Felis catus EXOSC7 (Exosome component 7)

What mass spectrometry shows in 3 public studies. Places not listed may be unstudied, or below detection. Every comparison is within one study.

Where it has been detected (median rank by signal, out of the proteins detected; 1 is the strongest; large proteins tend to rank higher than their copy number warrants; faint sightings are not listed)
• connective tissue [rank 74 of 1800 (1 study)]
• blood serum [rank 130 of 1600 (1 study)]
• oocytes [rank 2200 of 3200 (1 study)]